Title: Small ribosomal subunit protein uS15 (rpsO) in Enterococcus faecalis

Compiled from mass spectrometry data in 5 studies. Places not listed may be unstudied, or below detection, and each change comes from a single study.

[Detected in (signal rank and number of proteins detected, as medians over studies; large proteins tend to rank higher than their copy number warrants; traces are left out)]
- biofilm (Proteus mirabilis with Escherichia coli with Enterococcus faecalis)  rank 300 of 5700 (1 study)
- biofilm (Proteus mirabilis with Enterococcus faecalis)  rank 320 of 5000 (1 study)
- cultured cells  rank 220 of 1700 (3 studies, 140 to 360)

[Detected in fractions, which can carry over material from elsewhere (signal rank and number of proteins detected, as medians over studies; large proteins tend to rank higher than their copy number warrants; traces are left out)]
- cultured cells, soluble fraction  rank 58 of 1500 (1 study)